Title: ZMO1068 – Preprotein translocase subunit SecD in Zymomonas mobilis

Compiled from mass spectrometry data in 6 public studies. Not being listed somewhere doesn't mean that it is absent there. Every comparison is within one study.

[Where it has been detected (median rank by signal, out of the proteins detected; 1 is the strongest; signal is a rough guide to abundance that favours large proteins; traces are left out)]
cultured cells	no. 920 of 1600 (5 studies, 550 to 960)

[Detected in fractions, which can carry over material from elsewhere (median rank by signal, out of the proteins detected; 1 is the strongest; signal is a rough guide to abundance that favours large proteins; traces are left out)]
cultured cells, culture medium	no. 290 of 1200 (1 study)

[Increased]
oxygen exposure for 120 min vs anaerobic time zero [Zymomonas mobilis ZM4 cultures in minimal glucose medium]: 1.5x (n=3)
cellobiose-adapted growth vs glucose growth [cell pellets of Zymomonas mobilis ZM4 expressing Caulobacter crescentus glycosyl hydrolase GH3]: 2x (n=3)

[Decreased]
cellobiose-adapted growth vs glucose growth [extracellular fraction (culture supernatant) of Zymomonas mobilis ZM4 expressing Caulobacter crescentus glycosyl hydrolase GH3]: 3.5x (n=3)
sucrose-adapted growth vs glucose growth [extracellular fraction (culture supernatant) of Zymomonas mobilis ZM4 expressing Caulobacter crescentus glycosyl hydrolase GH3]: 2.3x (n=3)
25% hydrolysate vs minimal medium [Zymomonas mobilis ZM4 cultures grown anaerobically]: 1.6x (n=3)
50% hydrolysate vs minimal medium [Zymomonas mobilis ZM4 cultures grown anaerobically]: 1.6x (n=3)
100% hydrolysate vs minimal medium [Zymomonas mobilis ZM4 cultures grown anaerobically]: 2x (n=3)
0.8 M ethanol vs untreated minimal medium [Zymomonas mobilis ZM4 cultures grown anaerobically]: 1.5x (n=3)
0.15 M isobutanol vs untreated minimal medium [Zymomonas mobilis ZM4 cultures grown anaerobically]: 1.7x (n=4)